Title: Spase12 Signal peptidase complex subunit 1, Drosophila melanogaster

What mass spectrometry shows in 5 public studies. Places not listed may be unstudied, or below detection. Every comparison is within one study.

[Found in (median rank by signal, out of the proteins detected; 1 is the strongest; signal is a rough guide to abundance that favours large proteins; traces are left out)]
male accessory gland: #420 of 1600 (1 study)
head: #2700 of 5800 (2 studies, 1900 to 3500)

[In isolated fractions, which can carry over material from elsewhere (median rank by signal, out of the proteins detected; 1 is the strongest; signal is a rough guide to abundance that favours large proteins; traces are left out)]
L2-4 cells, final pellet: #570 of 3300 (1 study)
L2-4 cells, soluble nuclear extract: #660 of 3800 (1 study)
L2-4 cells, membranes: #740 of 3900 (1 study)

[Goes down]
dissected guts of adult male Drosophila melanogaster | P. entomophila infection (6 h) vs uninfected | 1.6x (n=5)
dissected guts of adult male Drosophila melanogaster | P. entomophila infection (16 h) vs uninfected | 1.7x (n=5)